**Proteins in conditioned medium of rat adipose-derived mesenchymal stem cells (1 to 264 of 1056)**

Mesenchymal stem cells isolated from rat adipose tissue were cultured, and the medium they conditioned was analysed by shotgun proteomics. Factors released by such cells are thought to account for much of their regenerative effect in tissue repair. Conditioned medium carries both secreted proteins and intracellular proteins from cell turnover.

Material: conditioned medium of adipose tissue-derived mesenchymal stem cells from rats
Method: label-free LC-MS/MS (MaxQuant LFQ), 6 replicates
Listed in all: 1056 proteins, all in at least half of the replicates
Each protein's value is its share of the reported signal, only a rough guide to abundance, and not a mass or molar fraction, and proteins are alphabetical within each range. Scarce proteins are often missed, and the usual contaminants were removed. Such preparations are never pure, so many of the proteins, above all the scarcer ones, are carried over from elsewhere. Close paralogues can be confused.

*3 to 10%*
id,description,usual_location
Bgn,Biglycan,secreted and extracellular space
Col1a1,Collagen alpha-1(I) chain,secreted and extracellular space
Col1a2,Collagen alpha-2(I) chain,secreted and extracellular space
Sparc,SPARC,secreted and extracellular space
XP_006245214.1,fibronectin isoform X3,

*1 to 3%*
gene_or_accession,protein_name,usual_location
Actb,"Actin, cytoplasmic 1",cytoplasm and cytoskeleton
Actn1,Alpha-actinin-1,cytoplasm and cytoskeleton
Col3a1,Collagen alpha-1(III) chain,secreted and extracellular space
NP_808788.1,pigment epithelium-derived factor precursor,
Pcolce,Procollagen C-endopeptidase enhancer 1,secreted
Serpine1,Plasminogen activator inhibitor 1,secreted
Tagln,Transgelin,cytoplasm
Vim,Vimentin,cytoplasm and cytoskeleton
XP_006229632.1,filamin-A isoform X1,
XP_008761979.1,tenascin isoform X1,
XP_213954.4,nidogen-1 isoform X2,

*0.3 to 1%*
gene_or_accession,protein_name,usual_location
Actc1/Acta1,"Actin, alpha cardiac muscle 1",cytoplasm and cytoskeleton
Actn4,Alpha-actinin-4,nucleus and cytoplasm
Aebp1,Adipocyte enhancer-binding protein 1,secreted
Aldoa,Fructose-bisphosphate aldolase A,cytoplasm and myofibril
Ccn3,CCN family member 3,secreted and cytoplasm
Col11a1,Collagen alpha-1(XI) chain,secreted and extracellular space
Col5a1,Collagen alpha-1(V) chain,secreted and extracellular space
Ctsl,Procathepsin L,lysosome and apical cell membrane
Ecm1,Extracellular matrix protein 1,secreted and extracellular space
Fstl1,Follistatin-related protein 1,secreted
Gdi2,Rab GDP dissociation inhibitor beta,cytoplasm and membrane
Hsp90ab1,Heat shock protein HSP 90-beta,cytoplasm and melanosome
Il1rl1,Interleukin-1 receptor-like 1,cell membrane and secreted
Ldha,L-lactate dehydrogenase A chain,cytoplasm
Lgals1,Galectin-1,secreted and extracellular space
Ltbp2,Latent-transforming growth factor beta-binding protein 2,secreted and extracellular space
Mmp2,72 kDa type IV collagenase,secreted and extracellular space
Msn,Moesin,cell membrane and cytoplasm
Nme1,Nucleoside diphosphate kinase A,cytoplasm and nucleus
NP_001013066.1,insulin-like growth factor-binding protein 7 precursor,
NP_001013080.1,thrombospondin-1 precursor,
NP_001100758.1,filamin-B,
NP_071980.2,calumenin isoform a precursor,
NP_445940.1,collagen alpha-2(V) chain precursor,
NP_446418.1,laminin subunit gamma-1 precursor,
Nucb1,Nucleobindin-1,Golgi and cytoplasm
Nucb2,Nucleobindin-2,Golgi and endoplasmic reticulum
Pfn1,Profilin-1,cytoplasm and cytoskeleton
Pkm,Pyruvate kinase PKM,cytoplasm and nucleus
Ppia,Peptidyl-prolyl cis-trans isomerase A,cytoplasm and secreted
Timp1,Metalloproteinase inhibitor 1,secreted
Tpi1,Triosephosphate isomerase,cytoplasm
Tpm2,Tropomyosin beta chain,cytoplasm and cytoskeleton
Tpm4,Tropomyosin alpha-4 chain,cytoplasm and cytoskeleton
Vcl,Vinculin,cell membrane and cell junction
XP_001060689.2,collagen alpha-1(XII) chain isoform X2,
XP_003749981.1,collagen alpha-1(XV) chain,
XP_003750426.1,myosin-9,
XP_006230071.1,dickkopf-related protein 3 isoform X1,
XP_006235596.1,lysosomal protective protein isoform X1,
XP_006246623.1,microfibril-associated glycoprotein 4 isoform X2,
Ywhae,14-3-3 protein epsilon,nucleus and cytoplasm
Ywhaz,14-3-3 protein zeta/delta,cytoplasm and melanosome

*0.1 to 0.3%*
id,description,usual_location
Akr1b1,Aldo-keto reductase family 1 member B1,cytoplasm
App,Amyloid-beta precursor protein,cell membrane and membrane
Arhgdia,Rho GDP-dissociation inhibitor 1,cytoplasm
B2m,Beta-2-microglobulin,secreted
Cald1,Non-muscle caldesmon,cytoplasm and cytoskeleton
Calm1/Calm3,Calmodulin-1,cytoplasm and cytoskeleton
Calr,Calreticulin,endoplasmic reticulum and cytoplasm
Ccdc80,Coiled-coil domain-containing protein 80,secreted and extracellular space
Ccn2,CCN family member 2,secreted and extracellular space
Cpq,Carboxypeptidase Q,endoplasmic reticulum and Golgi
Cst3,Cystatin-C,secreted
Dpp7,Dipeptidyl peptidase 2,lysosome and cytoplasmic vesicle
Eef1a1/Eef1a2,Elongation factor 1-alpha 1,cytoplasm and nucleus
Eef1g,Elongation factor 1-gamma,
Eef2,Elongation factor 2,cytoplasm and nucleus
Eno1,Alpha-enolase,cytoplasm and cell membrane
Ftl1/Ripor2,Ferritin light chain 1,cytoplasmic vesicle and autophagosome
Gpi,Glucose-6-phosphate isomerase,cytoplasm and secreted
Gstp1,Glutathione S-transferase P,cytoplasm and mitochondrion
H2aj,Histone H2A.J,nucleus and chromosome
Hsp90aa1,Heat shock protein HSP 90-alpha,nucleus and cytoplasm
Hsp90b1,Endoplasmin,endoplasmic reticulum and sarcoplasmic reticulum lumen
Hspa5,Endoplasmic reticulum chaperone BiP,endoplasmic reticulum and melanosome
Hspa8,Heat shock cognate 71 kDa protein,cytoplasm and melanosome
Lgals3bp,Galectin-3-binding protein,secreted and extracellular space
Loxl2,Lysyl oxidase homolog 2,secreted and extracellular space
Lrp1,Prolow-density lipoprotein receptor-related protein 1,cell membrane and membrane
Mfge8,Lactadherin,membrane and secreted
Msln,Mesothelin,cell membrane and Golgi
Myl6,Myosin light polypeptide 6,
Nid2,Nidogen-2,secreted and extracellular space
Nme2,Nucleoside diphosphate kinase B,cytoplasm and cell projection
NP_001002016.2,prelamin-A/C,
NP_001007733.1,serpin B9,
NP_001014142.1,peptidyl-prolyl cis-trans isomerase FKBP10 precursor,
NP_001029242.1,tropomyosin alpha-1 chain isoform Tpm1.7cy,
NP_001034114.2,talin-1,
NP_001128027.1,complement C1r subcomponent precursor,
NP_001128481.1,collagen alpha-1(IV) chain precursor,
NP_001157775.1,plectin isoform 1d,
NP_001258190.1,peroxidasin homolog precursor,
NP_072119.2,cathepsin B preproprotein,
NP_113802.2,"thioredoxin reductase 1, cytoplasmic",
NP_446279.2,"procollagen-lysine,2-oxoglutarate 5-dioxygenase 1 precursor",
NP_775141.2,epididymal secretory protein E1 precursor,
NP_787065.2,"procollagen-lysine,2-oxoglutarate 5-dioxygenase 2 isoform 1 precursor",
P4hb,Protein disulfide-isomerase,endoplasmic reticulum and melanosome
Pdia3,Protein disulfide-isomerase A3,endoplasmic reticulum and melanosome
Pebp1,Phosphatidylethanolamine-binding protein 1,cytoplasm and membrane
Pgam1,Phosphoglycerate mutase 1,
Pnp,Purine nucleoside phosphorylase,cytoplasm
Ppib,Peptidyl-prolyl cis-trans isomerase B,endoplasmic reticulum and melanosome
Prdx1,Peroxiredoxin-1,cytoplasm
Prdx6,Peroxiredoxin-6,cytoplasm and lysosome
Psap,Prosaposin,lysosome and secreted
Q00715,Histone H2B type 1,nucleus and chromosome
Rlc-a,Myosin regulatory light chain RLC-A,
Rnase4,Ribonuclease 4,secreted
Scpep1,Retinoid-inducible serine carboxypeptidase,secreted
Sptan1,"Spectrin alpha chain, non-erythrocytic 1",cytoplasm and cytoskeleton
Tagln2,Transgelin-2,
Timp2,Metalloproteinase inhibitor 2,secreted
Tmsb4x,Thymosin beta-4,cytoplasm and cytoskeleton
Tpm3,Tropomyosin alpha-3 chain,cytoplasm and cytoskeleton
Tuba1a/Tuba3a,Tubulin alpha-1A chain,cytoplasm and cytoskeleton
Txn,Thioredoxin,nucleus and cytoplasm
Vcp,Transitional endoplasmic reticulum ATPase,cytoplasm and cytosol
Wdr1,WD repeat-containing protein 1,cytoplasm and cytoskeleton
XP_003753537.1,laminin subunit alpha-4,
XP_006227002.1,collagen alpha-3(VI) chain isoform X5,
XP_006232398.1,periostin isoform X2,
XP_006240059.1,laminin subunit beta-1 isoform X3,
XP_006243056.1,neural cell adhesion molecule 1 isoform X6,
XP_006251432.1,transcobalamin-2 isoform X1,
XP_008760425.1,fibrillin-1 isoform X1,
XP_008764661.1,NADP-dependent malic enzyme isoform X1,
XP_008765070.1,inactive tyrosine-protein kinase 7 isoform X1,
XP_008769818.1,serpin B6 isoform X1,
XP_008771667.1,plastin-3 isoform X1,
XP_008772199.1,LOW QUALITY PROTEIN: uncharacterized protein LOC100910366,
XP_008774018.1,fibulin-2 isoform X1,
XP_215375.5,collagen alpha-1(VI) chain,
Ywhag,14-3-3 protein gamma,cytoplasm and cytosol
Ywhaq,14-3-3 protein theta,cytoplasm

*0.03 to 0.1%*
id,description,usual_location
Actr3,Actin-related protein 3,cytoplasm and cytoskeleton
Akap12,A-kinase anchor protein 12,cytoplasm and cytoskeleton
Akr1a1,Aldo-keto reductase family 1 member A1,cytoplasm and cytosol
Anxa1,Annexin A1,nucleus and cytoplasm
Anxa2,Annexin A2,secreted and extracellular space
Asah1,Acid ceramidase,lysosome and secreted
Asns,Asparagine synthetase [glutamine-hydrolyzing],
Basp1,Brain acid soluble protein 1,cell membrane and cell projection
C1qtnf5,Complement C1q tumor necrosis factor-related protein 5,secreted
Capg,Macrophage-capping protein,nucleus and cytoplasm
Ccl7,C-C motif chemokine 7,secreted
Ccn1,CCN family member 1,secreted
Clic4,Chloride intracellular channel protein 4,cytoplasm and cytoskeleton
Clstn1,Calsyntenin-1,postsynaptic cell membrane and endoplasmic reticulum
Cltc,Clathrin heavy chain 1,cytoplasmic vesicle membrane and membrane
Clu,Clusterin,secreted and nucleus
Cpe,Carboxypeptidase E,cytoplasmic vesicle and secretory vesicle
Cspg4,Chondroitin sulfate proteoglycan 4,cell membrane and apical cell membrane
Csrp1,Cysteine and glycine-rich protein 1,nucleus
Dbi,Acyl-CoA-binding protein,endoplasmic reticulum and Golgi
Dpysl2,Dihydropyrimidinase-related protein 2,cytoplasm and cytosol
Eef1b2,Elongation factor 1-beta,
Eif5a,Eukaryotic translation initiation factor 5A-1,cytoplasm and nucleus
Ezr,Ezrin,apical cell membrane and cell projection
Fabp5,Fatty acid-binding protein 5,cytoplasm and nucleus
Fkbp1a,Peptidyl-prolyl cis-trans isomerase FKBP1A,cytoplasm and cytosol
Flnc,Filamin-C,cytoplasm and membrane
Fndc1,Fibronectin type III domain-containing protein 1,secreted
Fscn1,Fascin,cytoplasm and cytosol
Gapdh,Glyceraldehyde-3-phosphate dehydrogenase,cytoplasm and cytosol
Gdi1,Rab GDP dissociation inhibitor alpha,cytoplasm and Golgi
Gpc1,Glypican-1,cell membrane and endosome
H4c2,Histone H4,nucleus and chromosome
Hexa,Beta-hexosaminidase subunit alpha,lysosome
Hnrnpa2b1,Heterogeneous nuclear ribonucleoproteins A2/B1,nucleus and cytoplasm
Hprt1,Hypoxanthine-guanine phosphoribosyltransferase,cytoplasm
Hspa4,Heat shock 70 kDa protein 4,cytoplasm
Htra1,Serine protease HTRA1,cell membrane and secreted
Igfbp2,Insulin-like growth factor-binding protein 2,secreted
Igfbp3,Insulin-like growth factor-binding protein 3,secreted and nucleus
Lgmn,Legumain,lysosome
Ltbp1,Latent-transforming growth factor beta-binding protein 1,secreted and extracellular space
Masp1,Mannan-binding lectin serine protease 1,secreted
Mdh1,"Malate dehydrogenase, cytoplasmic",cytoplasm and cytosol
Mdh2,"Malate dehydrogenase, mitochondrial",mitochondrion
Minpp1,Multiple inositol polyphosphate phosphatase 1,endoplasmic reticulum and secreted
Mxra8,Matrix remodeling-associated protein 8,cell membrane and cell junction
Myl9,Myosin regulatory light polypeptide 9,cytoplasm and cytoskeleton
Npm1,Nucleophosmin,nucleus and nucleolus
NP_001008218.1,proteasome subunit alpha type-7,
NP_001029243.1,tropomyosin alpha-1 chain isoform Tpm1.3sm,
NP_001029335.1,bleomycin hydrolase,
NP_001094211.1,collagen alpha-2(VI) chain precursor,
NP_001099476.1,ubiquitin-conjugating enzyme E2 K,
NP_001099573.1,mimecan precursor,
NP_001099680.1,ribonuclease T2 precursor,
NP_001101662.1,beta-galactosidase precursor,
NP_001101959.2,ras GTPase-activating-like protein IQGAP1,
NP_001102056.1,reticulocalbin-1 precursor,
NP_001102114.1,microfibrillar-associated protein 5 precursor,
NP_001166810.1,SH3 domain-binding glutamic acid-rich-like protein,
NP_001178538.1,laminin subunit alpha-5 precursor,
NP_001258221.1,hemicentin-1 precursor,
NP_001258259.1,thioredoxin domain-containing protein 5 precursor,
NP_036881.2,nucleolin,
NP_058978.1,proteasome subunit alpha type-5,
NP_113964.2,guanine deaminase,
NP_114176.3,heat shock protein beta-1,
NP_446149.1,dystroglycan precursor,
NP_446313.1,tenascin precursor,
NP_599161.2,cathepsin D precursor,
NP_757376.2,complement C2 precursor,
NP_758838.2,ganglioside GM2 activator precursor,
Oaf,Out at first protein homolog,
Pdgfrl,Platelet-derived growth factor receptor-like protein,secreted
Pdia4,Protein disulfide-isomerase A4,endoplasmic reticulum and melanosome
Pdia6,Protein disulfide-isomerase A6,endoplasmic reticulum and cell membrane
Pdlim1,PDZ and LIM domain protein 1,cytoplasm and cytoskeleton
Pdlim5,PDZ and LIM domain protein 5,postsynaptic density and presynapse
Pgk1,Phosphoglycerate kinase 1,cytoplasm and cytosol
Plbd2,Putative phospholipase B-like 2,lysosome
Plod3,Multifunctional procollagen lysine hydroxylase and glycosyltransferase LH3,rough endoplasmic reticulum and endoplasmic reticulum
Prdx2,Peroxiredoxin-2,cytoplasm
Prnp,Major prion protein,cell membrane and Golgi
Psma1,Proteasome subunit alpha type-1,cytoplasm and nucleus
Psma2,Proteasome subunit alpha type-2,cytoplasm and nucleus
Psma4,Proteasome subunit alpha type-4,cytoplasm and nucleus
Psma6,Proteasome subunit alpha type-6,cytoplasm and nucleus
Psmb1,Proteasome subunit beta type-1,cytoplasm and nucleus
Psmb2,Proteasome subunit beta type-2,cytoplasm and nucleus
Psmb5,Proteasome subunit beta type-5,cytoplasm and nucleus
Psmb6,Proteasome subunit beta type-6,cytoplasm and nucleus
Qsox1,Sulfhydryl oxidase 1,Golgi and secreted
Rnh1,Ribonuclease inhibitor,cytoplasm and nucleus
Rplp0,Large ribosomal subunit protein uL10,nucleus and cytoplasm
Rplp1,Large ribosomal subunit protein P1,
Rplp2,Large ribosomal subunit protein P2,
S100a11,Protein S100-A11,cytoplasm and nucleus
S100a6,Protein S100-A6,nucleus and cytoplasm
Sdf4,45 kDa calcium-binding protein,Golgi
Serpinb1a,Leukocyte elastase inhibitor A,secreted and cytoplasm
Serpinh1,Serpin H1,endoplasmic reticulum
Set,Protein SET,cytoplasm and cytosol
Srpx,Sushi repeat-containing protein SRPX,
Tkt,Transketolase,
Tpp1,Tripeptidyl-peptidase 1,lysosome and melanosome
Tpt1,Translationally-controlled tumor protein,cytoplasm
Tubb5,Tubulin beta-5 chain,cytoplasm and cytoskeleton
Uchl1,Ubiquitin carboxyl-terminal hydrolase isozyme L1,cytoplasm and endoplasmic reticulum
Vat1,Synaptic vesicle membrane protein VAT-1 homolog,cytoplasm and mitochondrion
XP_003754166.1,"6-phosphogluconate dehydrogenase, decarboxylating",
XP_006225372.1,"sushi, von Willebrand factor type A, EGF and pentraxin domain-containing protein 1 isoform X1",
XP_006230806.1,EGF-containing fibulin-like extracellular matrix protein 2 isoform X1,
XP_006231039.1,neutral alpha-glucosidase AB isoform X2,
XP_006245248.1,aspartyl aminopeptidase isoform X2,
XP_006252540.1,importin-5 isoform X2,
XP_006257642.1,glypican-4 isoform X1,
XP_008768682.1,"spectrin beta chain, non-erythrocytic 1 isoform X2",
XP_008769639.1,LOW QUALITY PROTEIN: collagen alpha-2(IV) chain isoform X2,
Ywhab,14-3-3 protein beta/alpha,cytoplasm and melanosome
Ywhah,14-3-3 protein eta,cytoplasm

Type I collagen, SPARC, fibronectin and biglycan dominate, together with tenascin and PAI-1 (Serpine1). Among the more prominent secreted signalling proteins are the IL-33 decoy receptor Il1rl1 (soluble ST2) and CCN3. As with any conditioned medium, cytoplasmic proteins such as actin and glycolytic enzymes are also present.